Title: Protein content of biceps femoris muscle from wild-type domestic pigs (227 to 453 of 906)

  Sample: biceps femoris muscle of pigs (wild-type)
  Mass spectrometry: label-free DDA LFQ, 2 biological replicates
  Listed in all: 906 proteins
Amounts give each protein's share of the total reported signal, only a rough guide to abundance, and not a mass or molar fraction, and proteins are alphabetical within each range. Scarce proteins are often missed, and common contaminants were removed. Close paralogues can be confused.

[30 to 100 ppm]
  Long-chain specific acyl-CoA dehydrogenase, mitochondrial (ACADL)
  Medium-chain specific acyl-CoA dehydrogenase, mitochondrial (ACADM)
  Aminoacylase-1 (ACY1)
  Annexin A1 (ANXA1)
  Apolipoprotein A-I (APOA1)
  ATP synthase peripheral stalk subunit OSCP, mitochondrial (ATP5PO)
  Calreticulin (CALR)
  Calcium/calmodulin-dependent protein kinase type II subunit delta (CAMK2D)
  Calpain-1 catalytic subunit (CAPN1)
  Calpain-3 (CAPN3)
  Calpain small subunit 1 (CAPNS1)
  Catalase (CAT)
  Cofilin-1 (CFL1)
  Cytochrome c oxidase subunit 5B, mitochondrial (COX5B)
  Acyl-CoA-binding protein (DBI)
  Dihydrolipoyllysine-residue succinyltransferase component of 2-oxoglutarate dehydrogenase complex, mitochondrial (DLST)
  Elongation factor 1-beta (EEF1B)
  S-formylglutathione hydrolase (ESD)
  Electron transfer flavoprotein subunit beta (ETFB)
  Fatty acid-binding protein, adipocyte (FABP4)
  High mobility group protein B1 (HMGB1)
  Haptoglobin (HP)
  Endoplasmin (HSP90B1)
  Cytosol aminopeptidase (LAP3)
  LIM and cysteine-rich domains protein 1 (LMCD1)
  Macrophage migration inhibitory factor (MIF)
  Cytochrome c oxidase subunit 2 (MT-CO2)
  Myosin light polypeptide 6 (MYL6)
  Nucleoside diphosphate kinase B (NME2)
  histone H1.2-like protein (NP_001020387.1)
  fatty acid-binding protein, epidermal (NP_001034835.1)
  cytochrome c oxidase subunit NDUFA4 (NP_001090937.1)
  prefoldin subunit 4 (NP_001116632.1)
  reticulon-2 (NP_001123432.1)
  telethonin (NP_001139226.1)
  cysteine and glycine-rich protein 3 (NP_001165839.1)
  leukotriene A-4 hydrolase (NP_001172061.2)
  enoyl-CoA hydratase, mitochondrial (NP_001177104.1)
  NADH dehydrogenase (NP_001177126.1)
  2,4-dienoyl-CoA reductase, mitochondrial (NP_001177161.2)
  protein disulfide-isomerase A3 precursor (NP_001182041.1)
  40S ribosomal protein S4, X isoform (NP_001191212.1)
  T-complex protein 1 subunit alpha (NP_001230356.1)
  prohibitin-2 (NP_001230485.1)
  NADH dehydrogenase (NP_001230725.1)
  fibrinogen beta chain precursor (NP_001231042.1)
  serpin H1 precursor (NP_001231061.1)
  peptidyl-prolyl cis-trans isomerase FKBP3 (NP_001231086.1)
  T-complex protein 1 subunit gamma (NP_001231109.1)
  SH3 domain-binding glutamic acid-rich protein (NP_001231165.1)
  importin-5 (NP_001231230.1)
  fibrinogen gamma chain precursor (NP_001231453.1)
  histidine-rich glycoprotein precursor (NP_001231568.1)
  60S acidic ribosomal protein P2 (NP_001231795.1)
  NADH dehydrogenase (NP_001231917.1)
  enoyl-CoA delta isomerase 1, mitochondrial (NP_001272902.1)
  phosphorylase b kinase gamma catalytic chain, skeletal muscle/heart isoform (NP_001280073.1)
  carbonyl reductase (NP_001302675.1)
  dihydrolipoyllysine-residue acetyltransferase component of pyruvate dehydrogenase complex, mitochondrial precursor (NP_999159.1)
  Serine/threonine-protein phosphatase 2A 65 kDa regulatory subunit A alpha isoform (PPP2R1A)
  Peroxiredoxin-6 (PRDX6)
  Small ribosomal subunit protein RACK1 (RACK1)
  Ribonuclease inhibitor (RNH1)
  Large ribosomal subunit protein eL6 (RPL6)
  Large ribosomal subunit protein uL10 (RPLP0)
  Large ribosomal subunit protein P1 (RPLP1)
  Small ribosomal subunit protein eS12 (RPS12)
  Small ribosomal subunit protein uS3 (RPS3)
  Small ribosomal subunit protein uS2 (RPSA)
  Protein S100-A6 (S100A6)
  Small COPII coat GTPase SAR1B (SAR1B)
  Succinate dehydrogenase [ubiquinone] iron-sulfur subunit, mitochondrial (SDHB)
  Small muscular protein (SMPX)
  Succinate--CoA ligase [ADP/GDP-forming] subunit alpha, mitochondrial (SUCLG1)
  Thymosin beta-4 (TMSB4)
  Tropomyosin alpha-4 chain (TPM4)
  Translationally-controlled tumor protein (TPT1)
  Tubulin alpha-1B chain (TUBA1B)
  Non-selective voltage-gated ion channel VDAC3 (VDAC3)
  myelin protein P0 (XP_001925038.3)
  short/branched chain specific acyl-CoA dehydrogenase, mitochondrial (XP_001926332.2)
  78 kDa glucose-regulated protein isoform X2 (XP_001927830.4)
  annexin A7 isoform X2 (XP_001927837.1)
  tubulin alpha-4A chain (XP_001928370.3)
  synaptopodin 2-like protein isoform X1 (XP_001928618.3)
  GMP reductase 1 isoform X2 (XP_001929155.3)
  NADH dehydrogenase (XP_003122486.1)
  ATP synthase subunit delta, mitochondrial (XP_003123039.1)
  elongation factor Tu, mitochondrial (XP_003124563.3)
  NADH dehydrogenase (XP_003126608.2)
  nuclear transport factor 2 (XP_003126970.2)
  cytochrome b-c1 complex subunit Rieske, mitochondrial (XP_003127050.1)
  sarcoplasmic reticulum histidine-rich calcium-binding protein (XP_003127335.2)
  fibromodulin (XP_003130153.1)
  laminin subunit beta-1 (XP_003130317.3)
  dual specificity protein phosphatase 3 (XP_003131408.3)
  importin subunit beta-1 (XP_003131576.3)
  NADH dehydrogenase (XP_003133833.1)
  NADH dehydrogenase (XP_003134215.1)
  NADH dehydrogenase (XP_003134775.1)
  3-hydroxyacyl-CoA dehydrogenase type-2 isoform X2 (XP_003135174.1)
  isocitrate dehydrogenase (XP_003135546.1)
  guanidinoacetate N-methyltransferase isoform X9 (XP_003354023.1)
  prenylcysteine oxidase 1 (XP_003354827.1)
  ATP synthase F(0) complex subunit B1, mitochondrial (XP_003355292.1)
  ubiquinone biosynthesis protein COQ9, mitochondrial (XP_003355850.1)
  vitamin D-binding protein (XP_003357019.1)
  ES1 protein homolog, mitochondrial (XP_003359054.1)
  protein phosphatase 1 regulatory subunit 3A (XP_003360205.2)
  glycerol-3-phosphate phosphatase (XP_003481157.2)
  prolargin (XP_005656706.1)
  alpha-1-acid glycoprotein isoform X2 (XP_005660429.1)
  histidine triad nucleotide-binding protein 1 (XP_005661680.1)
  stress-70 protein, mitochondrial (XP_005661752.1)
  T-complex protein 1 subunit zeta (XP_005662075.1)
  ubiquitin-conjugating enzyme E2 N (XP_005664319.2)
  heat shock protein HSP 90-beta isoform X1 (XP_005666120.1)
  acetyl-CoA acetyltransferase, mitochondrial isoform X1 (XP_005667358.1)
  dehydrogenase/reductase SDR family member 7C isoform X2 (XP_005669292.1)
  short-chain specific acyl-CoA dehydrogenase, mitochondrial isoform X1 (XP_005670765.1)
  catechol O-methyltransferase isoform X1 (XP_005670994.1)
  serpin A3-8 (XP_013833854.1)
  kelch-like protein 40 (XP_013836978.2)
  myosin light chain kinase 2, skeletal/cardiac muscle (XP_013840673.2)
  spectrin alpha chain, non-erythrocytic 1 (XP_013849361.2)
  dysferlin (XP_013851496.2)
  four and a half LIM domains protein 3 isoform X1 (XP_013854612.1)
  heterogeneous nuclear ribonucleoprotein K isoform X2 (XP_020919682.1)
  atypical kinase COQ8A, mitochondrial (XP_020920078.1)
  immunoglobulin-like and fibronectin type III domain-containing protein 1 (XP_020920166.1)
  clathrin heavy chain 1 isoform X3 (XP_020921708.1)
  rho GDP-dissociation inhibitor 1 isoform X2 (XP_020921798.1)
  muscle-related coiled-coil protein (XP_020922357.1)
  pyridoxine-5-phosphate oxidase isoform X1 (XP_020922744.1)
  mitochondrial 2-oxoglutarate/malate carrier protein isoform X1 (XP_020923425.1)
  cullin-associated NEDD8-dissociated protein 2 isoform X1 (XP_020925016.1)
  importin subunit alpha-3 isoform X2 (XP_020925395.1)
  60S ribosomal protein L7a (XP_020926795.1)
  collagen alpha-6(VI) chain (XP_020926990.1)
  myopalladin isoform X1 (XP_020928151.1)
  dedicator of cytokinesis protein 1 (XP_020928272.1)
  GTP-binding nuclear protein Ran (XP_020928360.1)
  nidogen-1 isoform X2 (XP_020929418.1)
  long-chain-fatty-acid--CoA ligase 1 isoform X1 (XP_020930365.1)
  calcium-binding mitochondrial carrier protein Aralar1 isoform X4 (XP_020931181.1)
  glycerol-3-phosphate dehydrogenase, mitochondrial isoform X3 (XP_020931439.1)
  obg-like ATPase 1 (XP_020931811.1)
  carboxymethylenebutenolidase homolog isoform X1 (XP_020932218.1)
  isocitrate dehydrogenase (XP_020932991.1)
  carnitine O-acetyltransferase isoform X1 (XP_020933449.1)
  heterogeneous nuclear ribonucleoproteins A2/B1 isoform X3 (XP_020934641.1)
  ubiquitin-like modifier-activating enzyme 1 (XP_020936016.1)
  14 kDa phosphohistidine phosphatase isoform X8 (XP_020936881.1)
  EH domain-containing protein 1 (XP_020938530.1)
  laminin subunit alpha-2 (XP_020940122.1)
  protein NipSnap homolog 2 (XP_020942022.1)
  NADH dehydrogenase (XP_020942457.1)
  MICOS complex subunit MIC60 isoform X6 (XP_020942945.1)
  interferon-induced guanylate-binding protein 1 isoform X1 (XP_020944163.1)
  14-3-3 protein zeta/delta isoform X1 (XP_020944416.1)
  guanylate-binding protein 7 (XP_020945969.1)
  kynurenine--oxoglutarate transaminase 3 isoform X4 (XP_020945990.1)
  myosin-9 (XP_020947197.1)
  peroxiredoxin-1 (XP_020952403.1)
  protein NDRG2 isoform X2 (XP_020954051.1)
  acyl-coenzyme A thioesterase 1-like (XP_020955153.1)
  serpin A3-8 (XP_020955331.1)
  adenylyl cyclase-associated protein 2 (XP_020955873.1)
  fibrinogen alpha chain isoform X2 (XP_020957143.1)

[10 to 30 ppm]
  Sodium/potassium-transporting ATPase subunit alpha-2 (ATP1A2)
  ATP synthase F(0) complex subunit e, mitochondrial (ATP5ME)
  Cytochrome c oxidase subunit 7A1, mitochondrial (COX7A1)
  Moesin (MSN)
  NADH dehydrogenase (NP_001090944.2)
  protein unc-45 homolog B (NP_001106913.1)
  60S ribosomal protein L5 (NP_001107756.1)
  adenylosuccinate lyase (NP_001124205.1)
  proteasome subunit alpha type-6 (NP_001132944.1)
  3-ketoacyl-CoA thiolase, mitochondrial (NP_001161110.1)
  actin, alpha cardiac muscle 1 (NP_001163988.1)
  T-complex protein 1 subunit beta (NP_001163991.1)
  ubiquitin-conjugating enzyme E2 L3 (NP_001172062.1)
  ubiquinol-cytochrome c reductase binding protein (NP_001172101.1)
  exportin-2 (NP_001230144.1)
  60S ribosomal protein L13 (NP_001230274.1)
  proteasome subunit alpha type-4 (NP_001231397.1)
  cAMP-dependent protein kinase type II-alpha regulatory subunit (NP_999423.2)
  10 kDa heat shock protein, mitochondrial (NP_999472.1)
  Large ribosomal subunit protein eL22 (RPL22)
  serine--tRNA ligase, cytoplasmic (XP_001925705.4)
  UV excision repair protein RAD23 homolog B (XP_001927901.1)
  malectin (XP_001928729.1)
  40S ribosomal protein S8 (XP_003128108.1)
  puromycin-sensitive aminopeptidase (XP_003131575.2)
  fibronectin (XP_003133690.2)
  hsc70-interacting protein (XP_003481579.1)
  60S ribosomal protein L8 (XP_005655354.1)
  60S ribosomal protein L4 (XP_005659919.2)
  60S ribosomal protein L12 (XP_005660499.1)
  NADH dehydrogenase (XP_005661458.2)
  40S ribosomal protein S7 (XP_005662840.1)
  periostin isoform X2 (XP_005668408.1)
  voltage-dependent L-type calcium channel subunit beta-1 isoform X4 (XP_013835339.1)
  NADH dehydrogenase (XP_013851951.1)
  EH domain-containing protein 2 (XP_013854004.1)
  collagen alpha-1(IV) chain (XP_020921569.1)
  glyoxylate reductase/hydroxypyruvate reductase (XP_020921780.1)
  collagen alpha-1(XV) chain (XP_020922253.1)
  prohibitin (XP_020922794.1)
  microtubule-associated protein 4 isoform X15 (XP_020926239.1)
  fragile X mental retardation syndrome-related protein 1 isoform X1 (XP_020926897.1)
  ATP synthase-coupling factor 6, mitochondrial (XP_020927108.1)
  BAG family molecular chaperone regulator 3 (XP_020929117.1)
  60S ribosomal protein L17 isoform X1 (XP_020933514.1)
  filamin-A isoform X10 (XP_020936397.1)
  perilipin-4 isoform X3 (XP_020939716.1)
  protein kinase C and casein kinase substrate in neurons protein 3 (XP_020940888.1)
  40S ribosomal protein S2 (XP_020942455.1)
  60S ribosomal protein L30 isoform X1 (XP_020944244.1)
  proteasome subunit alpha type-5 isoform X1 (XP_020944406.1)
  protein S100-A1 isoform X2 (XP_020945467.1)
  nascent polypeptide-associated complex subunit alpha isoform X1 (XP_020947462.1)
  60S ribosomal protein L18 (XP_020950359.1)
  myomesin-3 isoform X1 (XP_020951192.1)
  histone H1.5 (XP_020955494.1)
  serine/threonine-protein phosphatase 2B catalytic subunit alpha isoform isoform X4 (XP_020956132.1)
  PDZ and LIM domain protein 5 isoform X10 (XP_020957416.1)